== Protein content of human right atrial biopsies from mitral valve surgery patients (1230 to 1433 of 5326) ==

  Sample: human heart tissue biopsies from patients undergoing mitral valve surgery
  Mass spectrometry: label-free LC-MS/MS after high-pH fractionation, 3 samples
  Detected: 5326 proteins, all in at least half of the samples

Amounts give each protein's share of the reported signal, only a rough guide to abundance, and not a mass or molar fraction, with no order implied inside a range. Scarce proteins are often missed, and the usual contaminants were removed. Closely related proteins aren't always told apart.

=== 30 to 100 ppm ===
Symbol	Accession	Protein
AASS	Q9UDR5	Alpha-aminoadipic semialdehyde synthase, mitochondrial
ABHD14B	Q96IU4	Putative protein-lysine deacylase ABHD14B
ADHFE1	Q8IWW8	Hydroxyacid-oxoacid transhydrogenase, mitochondrial
ANG	P03950	Angiogenin
ANK1	P16157	Ankyrin-1
ARL3	P36405	ADP-ribosylation factor-like protein 3
ARPC3	O15145	Actin-related protein 2/3 complex subunit 3
ARPC4	P59998	Actin-related protein 2/3 complex subunit 4
BAG2	O95816	BAG family molecular chaperone regulator 2
BCO2	Q9BYV7	Carotenoid-cleaving dioxygenase, mitochondrial
BST1	Q10588	ADP-ribosyl cyclase/cyclic ADP-ribose hydrolase 2
C1R	ENSP00000438615	complement component 1, r subcomponent
C4BPA	P04003	C4b-binding protein alpha chain
CAND2	O75155	Cullin-associated NEDD8-dissociated protein 2
CAVIN3	Q969G5	Caveolae-associated protein 3
CCDC124	Q96CT7	Coiled-coil domain-containing protein 124
CFHR1	Q03591	Complement factor H-related protein 1
CFI	P05156	Complement factor I
CHCHD2	Q9Y6H1	Coiled-coil-helix-coiled-coil-helix domain-containing protein 2
CLGN	O14967	Calmegin
CLIC5	Q9NZA1	Chloride intracellular channel protein 5
CLYBL	Q8N0X4	Citramalyl-CoA lyase, mitochondrial
CNBP	P62633	CCHC-type zinc finger nucleic acid binding protein
CNN3	Q15417	Calponin-3
COL18A1	P39060	Collagen alpha-1(XVIII) chain
COPB2	P35606	Coatomer subunit beta'
COPG1	Q9Y678	Coatomer subunit gamma-1
COPS3	Q9UNS2	COP9 signalosome complex subunit 3
COPS5	Q92905	COP9 signalosome complex subunit 5
COQ3	Q9NZJ6	Ubiquinone biosynthesis O-methyltransferase, mitochondrial
COX6A1	P12074	Cytochrome c oxidase subunit 6A1, mitochondrial
COX7A2L	O14548	Cytochrome c oxidase subunit 7A2-like, mitochondrial
CSDE1	O75534	Cold shock domain-containing protein E1
CTBP1	Q13363	C-terminal-binding protein 1
CTNND1	O60716	Catenin delta-1
CUL5	Q93034	Cullin-5
CYGB	Q8WWM9	Cytoglobin
DBNL	Q9UJU6	Drebrin-like protein
DDAH1	O94760	N(G),N(G)-dimethylarginine dimethylaminohydrolase 1
DHRS4	Q9BTZ2	Dehydrogenase/reductase SDR family member 4
DHTKD1	Q96HY7	2-oxoadipate dehydrogenase complex component E1
DHX9	Q08211	ATP-dependent RNA helicase A
DIABLO	ENSP00000398495	diablo, IAP-binding mitochondrial protein
DPP3	ENSP00000353701	dipeptidyl-peptidase 3
EDF1	O60869	Endothelial differentiation-related factor 1
EHD3	Q9NZN3	EH domain-containing protein 3
EIF1	P41567	Eukaryotic translation initiation factor 1
EIF2S1	P05198	Eukaryotic translation initiation factor 2 subunit 1
EIF5	P55010	Eukaryotic translation initiation factor 5
ENG	P17813	Endoglin
EPHX2	P34913	Bifunctional epoxide hydrolase 2
EPS15L1	Q9UBC2	Epidermal growth factor receptor substrate 15-like 1
FAH	P16930	Fumarylacetoacetase
FARSA	Q9Y285	Phenylalanine--tRNA ligase alpha subunit
FKBP2	ENSP00000378046	FK506 binding protein 2, 13kDa
FKBP4	Q02790	Peptidyl-prolyl cis-trans isomerase FKBP4
FUBP1	Q96AE4	Far upstream element-binding protein 1
G6PD	P11413	Glucose-6-phosphate 1-dehydrogenase
GATM	P50440	Glycine amidinotransferase, mitochondrial
GLG1	Q92896	Golgi apparatus protein 1
GLRX5	Q86SX6	Glutaredoxin-related protein 5, mitochondrial
GNA11	P29992	Guanine nucleotide-binding protein subunit alpha-11
GNG7	O60262	Guanine nucleotide-binding protein G(I)/G(S)/G(O) subunit gamma-7
GRB2	P62993	Growth factor receptor-bound protein 2
GSPT1	P15170	Eukaryotic peptide chain release factor GTP-binding subunit ERF3A
GSTM1	P09488	Glutathione S-transferase Mu 1
H2BC3/H2BC17/H2BC21/…	P33778	Histone H2B type 1-B
HDHD2	Q9H0R4	Haloacid dehalogenase-like hydrolase domain-containing protein 2
HDLBP	Q00341	Vigilin
HEBP1	Q9NRV9	Heme-binding protein 1
HHATL	Q9HCP6	Protein-cysteine N-palmitoyltransferase HHAT-like protein
HNRNPDL	O14979	Heterogeneous nuclear ribonucleoprotein D-like
HNRNPR	O43390	Heterogeneous nuclear ribonucleoprotein R
HNRNPUL2	Q1KMD3	Heterogeneous nuclear ribonucleoprotein U-like protein 2
HSPB8	Q9UJY1	Heat shock protein beta-8
IBA57	Q5T440	Iron-sulfur cluster assembly factor IBA57, mitochondrial
IDE	P14735	Insulin-degrading enzyme
ISCU	Q9H1K1	Iron-sulfur cluster assembly enzyme ISCU
ITGAV	P06756	Integrin alpha-V
KCTD12	Q96CX2	BTB/POZ domain-containing protein KCTD12
KHDRBS1	Q07666	KH domain-containing, RNA-binding, signal transduction-associated protein 1
KPNA4	O00629	Importin subunit alpha-3
LACTB2	Q53H82	Endoribonuclease LACTB2
LARS2	ENSP00000408576	leucyl-tRNA synthetase 2, mitochondrial
LCP1	P13796	Plastin-2
LHPP	Q9H008	Phospholysine phosphohistidine inorganic pyrophosphate phosphatase
LMNB1	P20700	Lamin-B1
LMOD2	Q6P5Q4	Leiomodin-2
LYPLA1	O75608	Acyl-protein thioesterase 1
LYRM7	Q5U5X0	Complex III assembly factor LYRM7
LYZ	P61626	Lysozyme C
MACROH2A1	O75367	Core histone macro-H2A.1
MAPRE2	Q15555	Microtubule-associated protein RP/EB family member 2
MECP2	P51608	Methyl-CpG-binding protein 2
MFGE8	Q08431	Lactadherin
MRPL37	Q9BZE1	Large ribosomal subunit protein mL37
MRPL39	Q9NYK5	Large ribosomal subunit protein mL39
MRPS23	Q9Y3D9	Small ribosomal subunit protein mS23
MRPS31	Q92665	Small ribosomal subunit protein mS31
MRPS34	ENSP00000177742	mitochondrial ribosomal protein S34
MRPS7	Q9Y2R9	Small ribosomal subunit protein uS7m
MRPS9	P82933	Small ribosomal subunit protein uS9m
MSRA	Q9UJ68	Mitochondrial peptide methionine sulfoxide reductase
MTARC2	Q969Z3	Mitochondrial amidoxime reducing component 2
MTIF2	P46199	Translation initiation factor IF-2, mitochondrial
MTUS1	Q9ULD2	Microtubule-associated tumor suppressor 1
NAGK	Q9UJ70	N-acetyl-D-glucosamine kinase
NANS	Q9NR45	N-acetylneuraminate-9-phosphate synthase
NARS1	O43776	Asparagine--tRNA ligase, cytoplasmic
NDRG1	Q92597	Protein NDRG1
NDUFA3	O95167	NADH dehydrogenase [ubiquinone] 1 alpha subcomplex subunit 3
NID2	Q14112	Nidogen-2
NIPSNAP1	Q9BPW8	Protein NipSnap homolog 1
NPLOC4	Q8TAT6	Nuclear protein localization protein 4 homolog
NPR3	P17342	Atrial natriuretic peptide receptor 3
NSF	P46459	Vesicle-fusing ATPase
NT5C	Q8TCD5	5'(3')-deoxyribonucleotidase, cytosolic type
OLFML1	Q6UWY5	Olfactomedin-like protein 1
OLFML3	Q9NRN5	Olfactomedin-like protein 3
OPTN	Q96CV9	Optineurin
PAK2	Q13177	Serine/threonine-protein kinase PAK 2
PALMD	Q9NP74	Palmdelphin
PARVA	Q9NVD7	Alpha-parvin
PDCD5	O14737	Programmed cell death protein 5
PDK1	Q15118	[Pyruvate dehydrogenase (acetyl-transferring)] kinase isozyme 1, mitochondrial
PDK2	Q15119	[Pyruvate dehydrogenase (acetyl-transferring)] kinase isozyme 2, mitochondrial
PFDN2	Q9UHV9	Prefoldin subunit 2
PFDN5	Q99471	Prefoldin subunit 5
PFDN6	O15212	Prefoldin subunit 6
PGM2	Q96G03	Phosphopentomutase
PIN1	Q13526	Peptidyl-prolyl cis-trans isomerase NIMA-interacting 1
PLCL1	Q15111	Inactive phospholipase C-like protein 1
PLCXD3	Q63HM9	PI-PLC X domain-containing protein 3
PLVAP	Q9BX97	Plasmalemma vesicle-associated protein
PON1	P27169	Serum paraoxonase/arylesterase 1
PPM1A	P35813	Protein phosphatase 1A
PRPH	P41219	Peripherin
PSMB4	P28070	Proteasome subunit beta type-4
PSMD8	P48556	26S proteasome non-ATPase regulatory subunit 8
PSMD9	O00233	26S proteasome non-ATPase regulatory subunit 9
PTBP1	P26599	Polypyrimidine tract-binding protein 1
PTCD3	Q96EY7	Small ribosomal subunit protein mS39
PTPA	Q15257	Serine/threonine-protein phosphatase 2A activator
PTRHD1	Q6GMV3	Putative peptidyl-tRNA hydrolase PTRHD1
QPRT	Q15274	Nicotinate-nucleotide pyrophosphorylase [carboxylating]
RAB10	P61026	Ras-related protein Rab-10
RAB14	P61106	Ras-related protein Rab-14
RABGAP1L	Q5R372	Rab GTPase-activating protein 1-like
RANBP2	P49792	E3 SUMO-protein ligase RanBP2
RAP2C	Q9Y3L5	Ras-related protein Rap-2c
RHOA	P61586	Transforming protein RhoA
RPL21	P46778	Large ribosomal subunit protein eL21
RPL22	P35268	Large ribosomal subunit protein eL22
RPL28	P46779	Large ribosomal subunit protein eL28
RPL29	P47914	Large ribosomal subunit protein eL29
RPL31	P62899	Large ribosomal subunit protein eL31
RPL32	P62910	Large ribosomal subunit protein eL32
RPL35A	ENSP00000419117	ribosomal protein L35a
RPL3L	Q92901	Ribosomal protein uL3-like
RPS13	P62277	Small ribosomal subunit protein uS15
RPS15A	P62244	Small ribosomal subunit protein uS8
RPS16	P62249	Small ribosomal subunit protein uS9
RPS17	ENSP00000346046	ribosomal protein S17
RPS25	P62851	Small ribosomal subunit protein eS25
S100B	P04271	Protein S100-B
SAA4	P35542	Serum amyloid A-4 protein
SCRN2	Q96FV2	Secernin-2
SDR39U1	Q9NRG7	Epimerase family protein SDR39U1
SEC23A	Q15436	Protein transport protein Sec23A
SEPTIN6	Q14141	Septin-6
SERAC1	ENSP00000356071	serine active site containing 1
SERPINA6	P08185	Corticosteroid-binding globulin
SET/SETSIP	Q01105	Protein SET
SGCE	O43556	Epsilon-sarcoglycan
SH3GLB1	ENSP00000479919	SH3-domain GRB2-like endophilin B1
SIAE	Q9HAT2	Sialate O-acetylesterase
SIRT3	Q9NTG7	NAD-dependent protein deacetylase sirtuin-3, mitochondrial
SLC27A1	Q6PCB7	Long-chain fatty acid transport protein 1
SMS	P52788	Spermine synthase
SMTN	ENSP00000484398	smoothelin
SNCA	P37840	Alpha-synuclein
SNRPD1	P62314	Small nuclear ribonucleoprotein Sm D1
SNX5	Q9Y5X3	Sorting nexin-5
SNX6	Q9UNH7	Sorting nexin-6
SPATA20	Q8TB22	Spermatogenesis-associated protein 20
SPEG	Q15772	Striated muscle preferentially expressed protein kinase
SPG7	ENSP00000268704	spastic paraplegia 7 (pure and complicated autosomal recessive)
SUB1	P53999	Activated RNA polymerase II transcriptional coactivator p15
SVIL	O95425	Supervillin
TANGO2	Q6ICL3	Transport and Golgi organization protein 2 homolog
TIMM9	Q9Y5J7	Mitochondrial import inner membrane translocase subunit Tim9
TMT1B	Q6UX53	Thiol S-methyltransferase TMT1B
TOR1AIP1	Q5JTV8	Torsin-1A-interacting protein 1
TRMT10C	Q7L0Y3	tRNA methyltransferase 10 homolog C
TSTD1	Q8NFU3	Thiosulfate:glutathione sulfurtransferase
TXN2	Q99757	Thioredoxin, mitochondrial
TXNDC17	Q9BRA2	Thioredoxin domain-containing protein 17
TYMP	P19971	Thymidine phosphorylase
UBA6	A0AVT1	Ubiquitin-like modifier-activating enzyme 6
UQCR10	Q9UDW1	Cytochrome b-c1 complex subunit 9
VASP	P50552	Vasodilator-stimulated phosphoprotein
VPS35	Q96QK1	Vacuolar protein sorting-associated protein 35
YARS1	P54577	Tyrosine--tRNA ligase, cytoplasmic
YBX3	P16989	Y-box-binding protein 3